PRELID1 PRELI domain-containing protein 1, mitochondrial in Homo sapiens

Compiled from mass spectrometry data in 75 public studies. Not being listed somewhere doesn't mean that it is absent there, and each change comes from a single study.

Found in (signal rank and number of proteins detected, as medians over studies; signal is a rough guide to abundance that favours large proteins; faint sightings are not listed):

• prostate cancer cells [rank 1300 of 2000 (1 study)]
• SW1463 cells [rank 3200 of 8600 (1 study)]
• BLM cells [rank 3000 of 7700 (1 study)]
• NCI-H2030 cells [rank 3200 of 7900 (1 study)]
• SK-MEL-2 cells [rank 3400 of 8000 (1 study)]
• iPSC-derived dopaminergic neurons [rank 3700 of 8800 (1 study)]
• LNCaP cells [rank 3100 of 6300 (4 studies, 2500 to 3700)]
• HFFF2 cells [rank 3500 of 6700 (1 study)]
• NCI-H1975 cells [rank 3900 of 7900 (1 study)]
• Ramos cells [rank 3800 of 6800 (1 study)]
• HFFF2 cells (Homo sapiens with Human betaherpesvirus 5) [rank 3900 of 6800 (1 study)]
• LNCaP AI cells [rank 3800 of 6700 (1 study)]
• LPS141 cells [rank 4300 of 8200 (1 study)]
• HT-29 cells [rank 4000 of 7100 (2 studies, 3100 to 4900)]
• HEK293T cells [rank 4100 of 7600 (3 studies, 3700 to 4300)]
• SK-MEL-147 cells [rank 4300 of 8000 (1 study)]
• Huh7 cells [rank 4300 of 7500 (2 studies, 4200 to 4400)]
• Huh7 cells (Homo sapiens with Severe acute respiratory syndrome coronavirus 2) [rank 4400 of 7600 (1 study)]
• CD4+ T cells [rank 4500 of 7700 (1 study)]
• HCT116 cells [rank 5100 of 9600 (2 studies, 4900 to 5200)]
• induced pluripotent stem cells [rank 4600 of 7800 (3 studies, 2800 to 5600)]
• trophectoderm-like cells [rank 4900 of 8600 (1 study)]
• MCF7 cells [rank 4600 of 7700 (4 studies, 3900 to 4800)]
• BT-20 cells [rank 4900 of 8100 (1 study)]
• SW480 cells [rank 5100 of 8500 (1 study)]
• HEK293 cells [rank 5100 of 8400 (2 studies, 4600 to 5600)]
• 293T cells (Homo sapiens with Severe acute respiratory syndrome coronavirus 2) [rank 4900 of 7600 (1 study)]
• HAP1 cells [rank 4800 of 7200 (6 studies, 2700 to 6000)]
• 293T cells [rank 5000 of 7600 (1 study)]
• THP-1 cells [rank 4800 of 7100 (1 study)]
• lymphoma cell lines [rank 5900 of 9100 (1 study)]
• Flp-In T-REx 293 cells [rank 5600 of 8300 (1 study)]
• MM.1S cells [rank 5600 of 8300 (1 study)]
• MIA PaCa-2 cells [rank 5800 of 8600 (1 study)]
• embryonic stem cells [rank 5900 of 8900 (1 study)]
• T-REx-293 cells [rank 5900 of 8900 (1 study)]
• embryoid bodies [rank 6200 of 9500 (1 study)]
• U2OS cells [rank 5900 of 8700 (1 study)]
• MDA-MB-231 cells [rank 6400 of 9400 (1 study)]

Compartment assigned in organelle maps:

• nucleus (UniProt gives mitochondrion) [NCI-H1568 cells]

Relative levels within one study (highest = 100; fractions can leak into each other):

• LCC2 cells 100, HCC1954 cells 94, SK-BR-3 cells 85, BT-549 cells 65, down to HCC70 cells 48
• SEM cells 100, Jurkat cells 79, A3 cells 79, KARPAS-45 cells 73, down to COG-LL-355h cells 24
• BLM cells 100, NCI-H2030 cells 98, SK-MEL-2 cells 88, NCI-H1975 cells 74, down to SK-MEL-147 cells 50
• NOMO-1 cells 100, K562 cells 27, MOLM-16 cells 15

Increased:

• primary B cells isolated from human peripheral blood and cultured; EBV infection (2 days) vs uninfected: 3.9× (n=3)
• primary B cells isolated from human peripheral blood and cultured; EBV infection (4 days) vs uninfected: 1.5× (n=3)
• primary B cells isolated from human peripheral blood and cultured; EBV infection (7 days) vs uninfected: 2.3× (n=3)
• primary B cells isolated from human peripheral blood and cultured; EBV infection (14 days) vs uninfected: 2.2× (n=3)
• primary B cells isolated from human peripheral blood and cultured; EBV infection (28 days) vs uninfected: 2× (n=3)
• human HCT116 colorectal cancer cells; BRG1 knockout after 8 months vs early time point: 1.7× (n=2)
• mitochondria isolated from human HEK293 cells; YME1L siRNA vs control siRNA, in wild type: 6.2× (n=3)
• mitochondria isolated from human HEK293 cells; YME1L siRNA vs control siRNA, in Tim8b knockout: 5.3× (n=3)
• human HT-1080 fibrosarcoma cells; elesclomol with CuCl2 vs vehicle (DMSO): 1.4× (n=3)
• proliferative early-passage human IMR90 lung fibroblasts; hydrogen peroxide (2 h, lysed 24 h later) vs untreated: 2.1× (n=3)
• human induced pluripotent stem cells 201B7 vs human dermal fibroblasts HDF1388 in culture; iPSC 201B7 vs parental dermal fibroblasts: quantified only in iPSC (n=3)
• human JMSU1 bladder cancer cells; erdafitinib-resistant vs parental: 1.8× (n=3)
• human LNCaP prostate cancer cells vs human RWPE-1 benign prostate epithelial cells; LNCaP prostate cancer cells vs benign RWPE-1 cells, both in MEM: 2.2× (n=3)
• human LNCaP prostate cancer cells; GC7 vs untreated: 2.2× (n=3)
• human MDA-MB-231 breast cancer cells; WEHI-092 (6 h) vs DMSO: 1.6× (n=5)
• human OCI-Ly8 diffuse large B cell lymphoma cells; EZH2 inhibitor vs DMSO: 1.6× (n=4)
• in vitro differentiated human SGBS adipocytes; 10 µM TBBPS vs DMSO (8 days): 1.9× (n=4)
• human U251 glioblastoma cells under continuous temozolomide treatment; temozolomide for 21 days vs untreated: 2.2× (n=5)

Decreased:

• human A431 epidermoid carcinoma cells; gefitinib (48 h) vs untreated, both with BCL6 siRNA: 1.7× (n=3)
• human A549 lung epithelial cells; A. baumannii outer membrane vesicles (100 μg/ml, 3 h) vs PBS: 6.1× (n=5)
• cultured human cells; covalent PIN1 inhibitor CL41 vs DMSO: 1.5× (n=2)
• cultured human cells; covalent PIN1 inhibitor CL71 vs DMSO: 1.3× (n=2)
• cultured human cells (FamB set); Torin vs DMSO: 1.5× (n=4)
• embryoid bodies differentiated from human H9 embryonic stem cells vs human H9 embryonic stem cells; embryoid body differentiation vs undifferentiated stem cells: 2× (n=3)
• human HCT116 cells with auxin-inducible degron-tagged UPF1; auxin-induced UPF1 depletion (18 h) vs DMSO: 1.9× (n=5)
• human HCT116 cells with auxin-inducible degron-tagged UPF1; auxin-induced UPF1 depletion (24 h) vs DMSO: 1.8× (n=4)
• human HEK cells with inducible His-tagged SPG7; doxycycline-induced SPG7 E409Q vs uninduced (DMSO): 2.4× (n=5)
• human HMC3 microglial cells; Torin2 (24 h) vs DMSO: 1.6× (n=3)
• human Huh7 hepatoma cells; MERS-CoV infection (24 h) vs mock: 1.9× (n=3)
• induced hepatocytes differentiated from human iPSCs in culture vs human induced pluripotent stem cells; induced hepatocytes vs iPSCs, both control: 2.8× (n=5)
• human iPSC-derived cells carrying doxycycline-inducible NGN2, cultured feeder-free; day 7 of neuronal induction vs undifferentiated iPSCs: quantified only in iPSC (n=3)
• human iPSC-derived cells carrying doxycycline-inducible NGN2, cultured feeder-free; day 14 of neuronal induction vs undifferentiated iPSCs: quantified only in iPSC (n=3)
• human induced pluripotent stem cells differentiated into keratinocytes in culture; day 17 of differentiation vs day 0: 1.8× (n=5)
• human LNCaP cells grown in charcoal-stripped serum medium; 10 nM R1881 vs ethanol vehicle: 1.9× (n=3)
• human LNCaP cells; compound T (48 h) vs DMSO: 5.7× (n=3)
• human MM.1S multiple myeloma cells; palbociclib (24 h) vs DMSO: 1.4× (n=2)
• human MM.1S multiple myeloma cells; YKL-06-102 (24 h) vs DMSO: 1.6× (n=2)
• human NCI-H1944 lung adenocarcinoma cells; IFN-γ (24 h) vs no IFN-γ, both with negative control siRNA: 2.2× (n=3)
• human NCI-H1944 lung adenocarcinoma cells; IFN-γ (48 h) vs no IFN-γ, both with negative control siRNA: 2.3× (n=3)
• human NCI-H1944 lung adenocarcinoma cells; IFN-γ (24 h) vs no IFN-γ, both with PTP4A1 siRNA: 1.5× (n=3)
• human NCI-H1944 lung adenocarcinoma cells; IFN-γ (48 h) vs no IFN-γ, both with PTP4A1 siRNA: 1.3× (n=3)
• human OMM2.5 uveal melanoma cells expressing Cas9 with a doxycycline-inducible CDS2 sgRNA; doxycycline-induced CDS2 knockout vs DMSO vehicle: 1.4× (n=3)
• human PANC-1 pancreatic carcinoma cells; vvDD-IL15 vaccinia virus infection vs mock: 1.4× (n=4)
• human PANC-1 pancreatic carcinoma cells; vvDD-IL2 vaccinia virus infection vs mock: 1.4× (n=4)
• human PaTu-8902 pancreatic cancer cells; 500 nM brequinar (7 days) vs DMSO: 1.6× (n=3)
• human PaTu-8902 pancreatic cancer cells; 5 uM brequinar (7 days) vs DMSO: 2.2× (n=3)
• human PC-3 prostate cancer cells; β-boswellic acid (50 µM, 48 h) vs untreated: 1.9× (n=3)
• human SEM B-cell acute lymphoblastic leukemia cells carrying an auxin-inducible degron on CTCF; CTCF degradation by IAA (12 h) vs untreated: 1.4× (n=3)
• human SEM B-cell acute lymphoblastic leukemia cells carrying an auxin-inducible degron on CTCF; CTCF degradation by IAA (24 h) vs untreated: 1.8× (n=3)
• human SEM B-cell acute lymphoblastic leukemia cells carrying an auxin-inducible degron on CTCF; CTCF degradation by IAA (48 h) vs untreated: 1.8× (n=3)
• in vitro differentiated human SGBS adipocytes; 10 µM TBBPA vs DMSO (8 days): 1.6× (n=4)
• in vitro differentiated human SGBS adipocytes; 10 µM TCBPA vs DMSO (8 days): 1.7× (n=4)
• human SU-DHL-6 diffuse large B cell lymphoma cells; EZH2 inhibitor vs DMSO: 1.6× (n=4)
• human SW1222 colorectal cancer cells; hypoxia vs normoxia, both at pH 6.4: 2.4× (n=3)
• human SW1222 colorectal cancer cells; acidic pH 6.4 vs pH 7.4, both in hypoxia: 2.1× (n=3)
• human naive pluripotent stem cells differentiated in 2D culture toward trophectoderm; 2% DMSO vs N2B27 medium without DMSO: 2×

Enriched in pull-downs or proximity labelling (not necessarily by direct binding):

• anti-His pull-downs from human HEK293T Flp-In T-REx cells after DSP cross-linking and digitonin lysis; AFG3L2-His pull-down vs cells without His-tagged bait: 7.6× (n=4)
• anti-His pull-downs from human HEK293T Flp-In T-REx cells after DSP cross-linking and digitonin lysis; AFG3L2 E408Q-His pull-down vs cells without His-tagged bait: 4.3× (n=4)